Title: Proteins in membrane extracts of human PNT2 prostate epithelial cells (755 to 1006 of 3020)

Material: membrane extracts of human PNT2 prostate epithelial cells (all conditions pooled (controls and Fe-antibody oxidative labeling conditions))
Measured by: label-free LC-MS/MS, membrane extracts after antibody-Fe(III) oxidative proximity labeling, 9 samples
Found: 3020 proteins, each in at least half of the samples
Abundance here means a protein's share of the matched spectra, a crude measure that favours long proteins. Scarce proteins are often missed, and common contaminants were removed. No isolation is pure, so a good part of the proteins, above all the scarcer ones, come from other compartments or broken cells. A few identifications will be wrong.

Symbol	Accession	Name	Share (%)	Annotated in
IQGAP3	Q86VI3	Ras GTPase-activating-like protein IQGAP3	0.032	
ERGIC3	Q9Y282	Endoplasmic reticulum-Golgi intermediate compartment protein 3	0.032	endoplasmic reticulum and Golgi
FN1	P02751	Fibronectin	0.032	secreted and extracellular space
ETF1	P62495	Eukaryotic peptide chain release factor subunit 1	0.032	cytoplasm
SCP2	P22307	Sterol carrier protein 2	0.032	peroxisome and cytoplasm
PIGU	Q9H490	GPI-anchor transamidase component PIGU	0.032	endoplasmic reticulum
DYNC1LI1	Q9Y6G9	Cytoplasmic dynein 1 light intermediate chain 1	0.032	cytoplasm and chromosome
ERGIC1	Q969X5	Endoplasmic reticulum-Golgi intermediate compartment protein 1	0.031	endoplasmic reticulum and Golgi
RRM1	P23921	Ribonucleoside-diphosphate reductase large subunit	0.031	cytoplasm
HADHB	P55084	Trifunctional enzyme subunit beta, mitochondrial	0.031	mitochondrion and endoplasmic reticulum
EFR3A	Q14156	Protein EFR3 homolog A	0.031	cell membrane and cytoplasm
PEX3	P56589	Peroxisomal biogenesis factor 3	0.031	peroxisome
ATP5F1B	P06576	ATP synthase F(1) complex subunit beta, mitochondrial	0.031	mitochondrion
SAMD9	Q5K651	Sterile alpha motif domain-containing protein 9	0.031	cytoplasm
F3	P13726	Tissue factor	0.031	membrane and secreted
ERLIN2	O94905	Erlin-2	0.031	endoplasmic reticulum
ATL2	Q8NHH9	Atlastin-2	0.031	endoplasmic reticulum
ARPC2	O15144	Actin-related protein 2/3 complex subunit 2	0.031	cytoplasm and cytoskeleton
ARL6IP1	Q15041	ADP-ribosylation factor-like protein 6-interacting protein 1	0.031	endomembrane system and endoplasmic reticulum
PSMC6	P62333	26S proteasome regulatory subunit 10B	0.031	cytoplasm and nucleus
AFG3L2	Q9Y4W6	Mitochondrial inner membrane m-AAA protease component AFG3L2	0.031	mitochondrion
DHX30	Q7L2E3	ATP-dependent RNA helicase DHX30	0.03	cytoplasm and mitochondrion
MSH2	P43246	DNA mismatch repair protein Msh2	0.03	nucleus and chromosome
DPP4	P27487	Dipeptidyl peptidase 4	0.03	secreted and cell membrane
CS	O75390	Citrate synthase, mitochondrial	0.03	mitochondrion
PSMD13	Q9UNM6	26S proteasome non-ATPase regulatory subunit 13	0.03	
STAG2	Q8N3U4	Cohesin subunit SA-2	0.03	nucleus and chromosome
SEC31A	O94979	Protein transport protein Sec31A	0.03	cytoplasm and cytoplasmic vesicle
SQLE	Q14534	Squalene monooxygenase	0.03	microsome membrane and endoplasmic reticulum
THOC2	Q8NI27	THO complex subunit 2	0.03	nucleus and cytoplasm
TRIP12	Q14669	E3 ubiquitin-protein ligase TRIP12	0.03	nucleus and nucleoplasm
HDLBP	Q00341	Vigilin	0.03	cytoplasm and nucleus
PTPRG	P23470	Receptor-type tyrosine-protein phosphatase gamma	0.03	membrane
OXA1L	Q15070	Mitochondrial inner membrane protein OXA1L	0.03	mitochondrion
TRAP1	Q12931	Heat shock protein 75 kDa, mitochondrial	0.03	mitochondrion
NOL9	Q5SY16	Polynucleotide 5'-hydroxyl-kinase NOL9	0.03	nucleus and nucleolus
ACAA1	P09110	3-ketoacyl-CoA thiolase, peroxisomal	0.03	peroxisome
FXR1	P51114	RNA-binding protein FXR1	0.03	cytoplasm and cytoplasmic ribonucleoprotein granule
NUP214	P35658	Nuclear pore complex protein Nup214	0.03	nucleus and nuclear pore complex
HIGD1A	Q9Y241	HIG1 domain family member 1A, mitochondrial	0.03	mitochondrion
SCD	O00767	Stearoyl-CoA desaturase	0.03	endoplasmic reticulum
PREB	Q9HCU5	Guanine nucleotide-exchange factor SEC12	0.03	endoplasmic reticulum and nucleus
POTEE	Q6S8J3	POTE ankyrin domain family member E	0.03	
VASP	P50552	Vasodilator-stimulated phosphoprotein	0.03	cytoplasm and cytoskeleton
SLC2A3	P11169	Solute carrier family 2, facilitated glucose transporter member 3	0.03	cell membrane and perikaryon
RAB8A	P61006	Ras-related protein Rab-8A	0.03	cell membrane and Golgi
SAMM50	Q9Y512	Sorting and assembly machinery component 50 homolog	0.03	mitochondrion and cytoplasm
RECQL	P46063	ATP-dependent DNA helicase Q1	0.03	nucleus
TMEM165	Q9HC07	Putative divalent cation/proton antiporter TMEM165	0.03	Golgi
PUM3	Q15397	Pumilio homolog 3	0.029	nucleus and nucleolus
SNRPD1	P62314	Small nuclear ribonucleoprotein Sm D1	0.029	cytoplasm and cytosol
COX8A	P10176	Cytochrome c oxidase subunit 8A, mitochondrial	0.029	mitochondrion
HNRNPUL2	Q1KMD3	Heterogeneous nuclear ribonucleoprotein U-like protein 2	0.029	nucleus
JAGN1	Q8N5M9	Protein jagunal homolog 1	0.029	endoplasmic reticulum
SEC62	Q99442	Translocation protein SEC62	0.029	endoplasmic reticulum
MTX1	Q13505	Metaxin-1	0.029	membrane and mitochondrion
RAB18	Q9NP72	Ras-related protein Rab-18	0.029	endoplasmic reticulum and Golgi
NOC2L	Q9Y3T9	Nucleolar complex protein 2 homolog	0.029	nucleus and nucleoplasm
AGK	Q53H12	Acylglycerol kinase, mitochondrial	0.029	mitochondrion
RARS1	P54136	Arginine--tRNA ligase, cytoplasmic	0.029	cytoplasm and cytosol
ARF4	P18085	ADP-ribosylation factor 4	0.029	Golgi and membrane
RIOX1	Q9H6W3	Ribosomal oxygenase 1	0.029	nucleus and nucleolus
SLC44A2	Q8IWA5	Choline transporter-like protein 2	0.029	cell membrane and mitochondrion
MMGT1	Q8N4V1	ER membrane protein complex subunit 5	0.029	endoplasmic reticulum and Golgi
CRYBG1	Q9Y4K1	Beta/gamma crystallin domain-containing protein 1	0.029	
ATP2C1	P98194	Calcium-transporting ATPase type 2C member 1	0.029	Golgi
RDH10	Q8IZV5	Retinol dehydrogenase 10	0.029	microsome membrane and endoplasmic reticulum
WFS1	O76024	Wolframin	0.029	endoplasmic reticulum and cytoplasmic vesicle
SRSF3	P84103	Serine/arginine-rich splicing factor 3	0.029	nucleus and cytoplasm
SYVN1	Q86TM6	E3 ubiquitin-protein ligase synoviolin	0.029	endoplasmic reticulum
VMP1	Q96GC9	Vacuole membrane protein 1	0.029	endoplasmic reticulum and cell membrane
EPHB2	P29323	Ephrin type-B receptor 2	0.029	cell membrane and cell projection
PSMC2	P35998	26S proteasome regulatory subunit 7	0.029	cytoplasm
RAB34	Q9BZG1	Ras-related protein Rab-34	0.029	cytoplasm and Golgi
SLC26A2	P50443	Sulfate transporter	0.029	cell membrane and apical cell membrane
FAM3C	Q92520	Protein FAM3C	0.029	secreted and cytoplasmic vesicle
CDC5L	Q99459	Cell division cycle 5-like protein	0.029	nucleus and cytoplasm
ATP6V0D1	P61421	V-type proton ATPase subunit d 1	0.029	membrane and lysosome
DNAJC11	Q9NVH1	DnaJ homolog subfamily C member 11	0.029	mitochondrion
VAMP3	Q15836	Vesicle-associated membrane protein 3	0.029	early endosome membrane and recycling endosome membrane
VDAC3	Q9Y277	Non-selective voltage-gated ion channel VDAC3	0.029	mitochondrion and membrane
NUP107	P57740	Nuclear pore complex protein Nup107	0.028	nucleus and nuclear pore complex
SNAP23	O00161	Synaptosomal-associated protein 23	0.028	cell membrane and synapse
RBM25	P49756	RNA-binding protein 25	0.028	nucleus and cytoplasm
SEC11A	P67812	Signal peptidase complex catalytic subunit SEC11A	0.028	endoplasmic reticulum
UNC45A	Q9H3U1	Protein unc-45 homolog A	0.028	cytoplasm and perinuclear region
DDX54	Q8TDD1	ATP-dependent RNA helicase DDX54	0.028	nucleus and nucleolus
DPM1	O60762	Dolichol-phosphate mannosyltransferase subunit 1	0.028	endoplasmic reticulum
CUL1	Q13616	Cullin-1	0.028	
PSMD1	Q99460	26S proteasome non-ATPase regulatory subunit 1	0.028	
HMGA1	P17096	High mobility group protein HMG-I/HMG-Y	0.028	nucleus and chromosome
TPP2	P29144	Tripeptidyl-peptidase 2	0.028	cytoplasm and nucleus
GOSR1	O95249	Golgi SNAP receptor complex member 1	0.028	Golgi
OCIAD1	Q9NX40	OCIA domain-containing protein 1	0.028	endosome
EXOC4	Q96A65	Exocyst complex component 4	0.028	midbody and midbody ring
RAB35	Q15286	Ras-related protein Rab-35	0.028	cell membrane and membrane
MSH6	P52701	DNA mismatch repair protein Msh6	0.028	nucleus and chromosome
CAPRIN1	Q14444	Caprin-1	0.028	cytoplasm and cytoplasmic ribonucleoprotein granule
MTHFD1L	Q6UB35	Monofunctional C1-tetrahydrofolate synthase, mitochondrial	0.028	mitochondrion
GHDC	Q8N2G8	GH3 domain-containing protein	0.028	endoplasmic reticulum and nucleus
SCAMP2	O15127	Secretory carrier-associated membrane protein 2	0.028	Golgi and recycling endosome membrane
CLPTM1L	Q96KA5	Lipid scramblase CLPTM1L	0.028	endoplasmic reticulum
NRM	Q8IXM6	Nurim	0.028	nucleus
RPS27	P42677	Small ribosomal subunit protein eS27	0.028	cytoplasm and nucleus
SMPDL3B	Q92485	Acid sphingomyelinase-like phosphodiesterase 3b	0.028	secreted and cell membrane
CD276	Q5ZPR3	CD276 antigen	0.028	membrane
HYOU1	Q9Y4L1	Hypoxia up-regulated protein 1	0.028	endoplasmic reticulum
DARS1	P14868	Aspartate--tRNA ligase, cytoplasmic	0.028	cytoplasm and cytosol
RAD50	Q92878	DNA repair protein RAD50	0.028	nucleus and chromosome
PRPS1	P60891	Ribose-phosphate pyrophosphokinase 1	0.028	
ARL6IP5	O75915	PRA1 family protein 3	0.028	endoplasmic reticulum and cell membrane
QPCTL	Q9NXS2	Glutaminyl-peptide cyclotransferase-like protein	0.028	Golgi
MCU	Q8NE86	Calcium uniporter protein, mitochondrial	0.027	mitochondrion
H1-2	P16403	Histone H1.2	0.027	nucleus and chromosome
LAMP1	P11279	Lysosome-associated membrane glycoprotein 1	0.027	lysosome and endosome membrane
FUS	P35637	RNA-binding protein FUS	0.027	nucleus
CD151	P48509	CD151 antigen	0.027	cell membrane
CKMT1A	P12532	Creatine kinase U-type, mitochondrial	0.027	mitochondrion
NPTN	Q9Y639	Neuroplastin	0.027	cell membrane and postsynaptic density
FLOT2	Q14254	Flotillin-2	0.027	cell membrane and membrane
PPP1CA	P62136	Serine/threonine-protein phosphatase PP1-alpha catalytic subunit	0.027	cytoplasm and nucleus
FUT8	Q9BYC5	Alpha-(1,6)-fucosyltransferase	0.027	Golgi
KIF23	Q02241	Kinesin-like protein KIF23	0.027	nucleus and cytoplasm
SCAMP1	O15126	Secretory carrier-associated membrane protein 1	0.027	Golgi and recycling endosome membrane
UPF1	Q92900	Regulator of nonsense transcripts 1	0.027	cytoplasm and p-body
ATAD2	Q6PL18	ATPase family AAA domain-containing protein 2	0.027	nucleus
ALDH3A2	P51648	Aldehyde dehydrogenase family 3 member A2	0.027	microsome membrane and endoplasmic reticulum
SAR1A	Q9NR31	Small COPII coat GTPase SAR1A	0.027	endoplasmic reticulum and Golgi
SEC23A	Q15436	Protein transport protein Sec23A	0.027	cytoplasmic vesicle and copii-coated vesicle membrane
WDR43	Q15061	WD repeat-containing protein 43	0.027	nucleus and nucleolus
MARCKS	P29966	Myristoylated alanine-rich C-kinase substrate	0.027	cell membrane and cytoplasm
MYH14	Q7Z406	Myosin-14	0.027	
H2BC11/H2BC17/H2BC3/…	P06899	Histone H2B type 1-J	0.027	nucleus and chromosome
PI4KA	P42356	Phosphatidylinositol 4-kinase alpha	0.027	cytoplasm and cell membrane
MTCH1	Q9NZJ7	Mitochondrial carrier homolog 1	0.027	mitochondrion
SLC20A1	Q8WUM9	Sodium-dependent phosphate transporter 1	0.027	cell membrane
SNRNP70	P08621	U1 small nuclear ribonucleoprotein 70 kDa	0.027	nucleus and nucleoplasm
ERBIN	Q96RT1	Erbin	0.027	cell junction and hemidesmosome
VAT1	Q99536	Synaptic vesicle membrane protein VAT-1 homolog	0.027	cytoplasm and mitochondrion
TMCO1	Q9UM00	Calcium load-activated calcium channel	0.026	endoplasmic reticulum and Golgi
NDUFA4	O00483	Cytochrome c oxidase subunit NDUFA4	0.026	mitochondrion
SLC43A3	Q8NBI5	Equilibrative nucleobase transporter 1	0.026	basolateral cell membrane
TEX10	Q9NXF1	Testis-expressed protein 10	0.026	nucleus and nucleoplasm
ATP6AP2	O75787	Renin receptor	0.026	endoplasmic reticulum and lysosome
SIGMAR1	Q99720	Sigma non-opioid intracellular receptor 1	0.026	nucleus and cytoplasmic vesicle
PAICS	P22234	Bifunctional phosphoribosylaminoimidazole carboxylase/phosphoribosylaminoimidazole succinocarboxamide synthetase	0.026	
IPO9	Q96P70	Importin-9	0.026	cytoplasm and nucleus
VPS35	Q96QK1	Vacuolar protein sorting-associated protein 35	0.026	cytoplasm and membrane
ACTC1	P68032	Actin, alpha cardiac muscle 1	0.026	cytoplasm and cytoskeleton
RAVER1	Q8IY67	Ribonucleoprotein PTB-binding 1	0.026	nucleus and cytoplasm
SYNGR2	O43760	Synaptogyrin-2	0.026	cytoplasmic vesicle membrane and cytoplasmic vesicle
SPNS1	Q9H2V7	Protein spinster homolog 1	0.026	lysosome and mitochondrion
RPS25	P62851	Small ribosomal subunit protein eS25	0.026	cytoplasm
YWHAZ	P63104	14-3-3 protein zeta/delta	0.026	cytoplasm and melanosome
TMUB1	Q9BVT8	Transmembrane and ubiquitin-like domain-containing protein 1	0.026	membrane and postsynaptic cell membrane
RPLP2	P05387	Large ribosomal subunit protein P2	0.026	
RBM3	P98179	RNA-binding protein 3	0.026	nucleus and cytoplasm
WDR36	Q8NI36	WD repeat-containing protein 36	0.026	nucleus and nucleolus
DDX46	Q7L014	Probable ATP-dependent RNA helicase DDX46	0.026	nucleus and cajal body
DDX50	Q9BQ39	ATP-dependent RNA helicase DDX50	0.026	nucleus and nucleolus
NRAS	P01111	GTPase NRas	0.026	cell membrane and Golgi
UACA	Q9BZF9	Uveal autoantigen with coiled-coil domains and ankyrin repeats	0.026	nucleus and cytoplasm
COPG1	Q9Y678	Coatomer subunit gamma-1	0.026	cytoplasm and Golgi
EIF3F	O00303	Eukaryotic translation initiation factor 3 subunit F	0.026	cytoplasm
NUP98	P52948	Nuclear pore complex protein Nup98-Nup96	0.026	nucleus and nuclear pore complex
RPL22	P35268	Large ribosomal subunit protein eL22	0.026	cytoplasm
TP53	P04637	Cellular tumor antigen p53	0.026	cytoplasm and nucleus
BCAP29	Q9UHQ4	B-cell receptor-associated protein 29	0.026	endoplasmic reticulum
UQCRQ	O14949	Cytochrome b-c1 complex subunit 8	0.026	mitochondrion
SFXN3	Q9BWM7	Sideroflexin-3	0.026	mitochondrion
CSPG4	Q6UVK1	Chondroitin sulfate proteoglycan 4	0.026	cell membrane and apical cell membrane
TMEM161A	Q9NX61	Transmembrane protein 161A	0.025	membrane
DOCK7	Q96N67	Dedicator of cytokinesis protein 7	0.025	cell projection and axon
FADS2	O95864	Acyl-CoA 6-desaturase	0.025	endoplasmic reticulum
RALB	P11234	Ras-related protein Ral-B	0.025	cell membrane and midbody
BCL2L13	Q9BXK5	Bcl-2-like protein 13	0.025	mitochondrion and nucleus
STAU1	O95793	Double-stranded RNA-binding protein Staufen homolog 1	0.025	cytoplasm and rough endoplasmic reticulum
ATAD1	Q8NBU5	Outer mitochondrial transmembrane helix translocase	0.025	mitochondrion and peroxisome
GFPT1	Q06210	Glutamine--fructose-6-phosphate aminotransferase [isomerizing] 1	0.025	
SRRM2	Q9UQ35	Serine/arginine repetitive matrix protein 2	0.025	nucleus
CNIH1	O95406	Protein cornichon homolog 1	0.025	endoplasmic reticulum and Golgi
BMS1	Q14692	Ribosome biogenesis protein BMS1 homolog	0.025	nucleus and nucleolus
ST14	Q9Y5Y6	Suppressor of tumorigenicity 14 protein	0.025	membrane
COX6A1	P12074	Cytochrome c oxidase subunit 6A1, mitochondrial	0.025	mitochondrion
AXL	P30530	Tyrosine-protein kinase receptor UFO	0.025	cell membrane
B4GALT1	P15291	Beta-1,4-galactosyltransferase 1	0.025	Golgi and cell membrane
EIF3L	Q9Y262	Eukaryotic translation initiation factor 3 subunit L	0.025	cytoplasm
U2AF1	Q01081	Splicing factor U2AF 35 kDa subunit	0.025	nucleus
U2AF2	P26368	Splicing factor U2AF 65 kDa subunit	0.025	nucleus
CDS2	O95674	Phosphatidate cytidylyltransferase 2	0.025	endoplasmic reticulum
TMED3	Q9Y3Q3	Transmembrane emp24 domain-containing protein 3	0.025	endoplasmic reticulum and Golgi
CNP	P09543	2',3'-cyclic-nucleotide 3'-phosphodiesterase	0.025	membrane and melanosome
RPS6KA1	Q15418	Ribosomal protein S6 kinase alpha-1	0.025	nucleus and cytoplasm
EMC7	Q9NPA0	Endoplasmic reticulum membrane protein complex subunit 7	0.025	endoplasmic reticulum
EWSR1	Q01844	RNA-binding protein EWS	0.024	nucleus and cytoplasm
RAB38	P57729	Ras-related protein Rab-38	0.024	cell membrane and melanosome
SYNJ2BP	P57105	Synaptojanin-2-binding protein	0.024	mitochondrion
NMT1	P30419	Glycylpeptide N-tetradecanoyltransferase 1	0.024	cytoplasm and cytosol
CALM1	P62158	Calmodulin	0.024	
G3BP2	Q9UN86	Ras GTPase-activating protein-binding protein 2	0.024	cytoplasm and stress granule
IER3IP1	Q9Y5U9	Immediate early response 3-interacting protein 1	0.024	endoplasmic reticulum
BOP1	Q14137	Ribosome biogenesis protein BOP1	0.024	nucleus and nucleolus
DYNC1I2	Q13409	Cytoplasmic dynein 1 intermediate chain 2	0.024	cytoplasm and cytoskeleton
PKMYT1	Q99640	Membrane-associated tyrosine- and threonine-specific cdc2-inhibitory kinase	0.024	endoplasmic reticulum and Golgi
YES1	P07947	Tyrosine-protein kinase Yes	0.024	cell membrane and cytoplasm
BZW1	Q7L1Q6	eIF5-mimic protein 2	0.024	
RFC5	P40937	Replication factor C subunit 5	0.024	nucleus
FUBP3	Q96I24	Far upstream element-binding protein 3	0.024	nucleus
DDX39A	O00148	ATP-dependent RNA helicase DDX39A	0.024	nucleus and cytoplasm
NCAPD3	P42695	Condensin-2 complex subunit D3	0.024	nucleus
PSMC3	P17980	26S proteasome regulatory subunit 6A	0.024	cytoplasm and nucleus
CDKAL1	Q5VV42	Threonylcarbamoyladenosine tRNA methylthiotransferase	0.024	endoplasmic reticulum
RRP1	P56182	Ribosomal RNA processing protein 1 homolog A	0.024	nucleus and nucleolus
RTN3	O95197	Reticulon-3	0.024	endoplasmic reticulum and Golgi
PGAM5	Q96HS1	Serine/threonine-protein phosphatase PGAM5, mitochondrial	0.024	mitochondrion
KDELR1	P24390	ER lumen protein-retaining receptor 1	0.024	Golgi and cytoplasmic vesicle
SLFN11	Q7Z7L1	Schlafen family member 11	0.024	nucleus and chromosome
ATXN10	Q9UBB4	Ataxin-10	0.024	cytoplasm and perinuclear region
PSMA1	P25786	Proteasome subunit alpha type-1	0.024	cytoplasm and nucleus
HNRNPD	Q14103	Heterogeneous nuclear ribonucleoprotein D0	0.024	nucleus and cytoplasm
PICALM	Q13492	Phosphatidylinositol-binding clathrin assembly protein	0.024	cell membrane and membrane
MISP	Q8IVT2	Mitotic interactor and substrate of PLK1	0.023	cell junction and focal adhesion
ICMT	O60725	Protein-S-isoprenylcysteine O-methyltransferase	0.023	endoplasmic reticulum
RHOG	P84095	Rho-related GTP-binding protein RhoG	0.023	cell membrane
ATP6AP1	Q15904	V-type proton ATPase subunit S1	0.023	endoplasmic reticulum and cytoplasmic vesicle
DNAJC5	Q9H3Z4	DnaJ homolog subfamily C member 5	0.023	cytoplasm and cytosol
PRKCSH	P14314	Glucosidase 2 subunit beta	0.023	endoplasmic reticulum
PSMD3	O43242	26S proteasome non-ATPase regulatory subunit 3	0.023	
DNAJC10	Q8IXB1	DnaJ homolog subfamily C member 10	0.023	endoplasmic reticulum
HCCS	P53701	Holocytochrome c-type synthase	0.023	mitochondrion and membrane
GNG12	Q9UBI6	Guanine nucleotide-binding protein G(I)/G(S)/G(O) subunit gamma-12	0.023	cell membrane
ARPC3	O15145	Actin-related protein 2/3 complex subunit 3	0.023	cytoplasm and cytoskeleton
RBM28	Q9NW13	RNA-binding protein 28	0.023	nucleus and nucleolus
URB1	O60287	Nucleolar pre-ribosomal-associated protein 1	0.023	nucleus and nucleolus
SSR3	Q9UNL2	Translocon-associated protein subunit gamma	0.023	endoplasmic reticulum
STX4	Q12846	Syntaxin-4	0.023	cell membrane and cell projection
NUP153	P49790	Nuclear pore complex protein Nup153	0.023	nucleus and nuclear pore complex
H1-0	P07305	Histone H1.0	0.023	nucleus and chromosome
COX6C	P09669	Cytochrome c oxidase subunit 6C	0.023	mitochondrion
TBRG4	Q969Z0	FAST kinase domain-containing protein 4	0.023	mitochondrion
SNRNP40	Q96DI7	U5 small nuclear ribonucleoprotein 40 kDa protein	0.023	nucleus
NCAPG2	Q86XI2	Condensin-2 complex subunit G2	0.023	nucleus
HIGD2A	Q9BW72	HIG1 domain family member 2A, mitochondrial	0.023	mitochondrion
MT-ND5	P03915	NADH-ubiquinone oxidoreductase chain 5	0.023	mitochondrion
AIFM1	O95831	Apoptosis-inducing factor 1, mitochondrial	0.023	mitochondrion and cytoplasm
CAPZB	P47756	F-actin-capping protein subunit beta	0.023	cytoplasm and cytoskeleton
RPL37	P61927	Large ribosomal subunit protein eL37	0.023	cytoplasm
SPINT2	O43291	Kunitz-type protease inhibitor 2	0.023	cell membrane and cytoplasm
SCARB1	Q8WTV0	Scavenger receptor class B member 1	0.023	cell membrane and membrane
TMED1	Q13445	Transmembrane emp24 domain-containing protein 1	0.023	cell membrane and endoplasmic reticulum
HMGN2	P05204	Non-histone chromosomal protein HMG-17	0.023	nucleus and cytoplasm
DAD1	P61803	Dolichyl-diphosphooligosaccharide--protein glycosyltransferase subunit DAD1	0.023	endoplasmic reticulum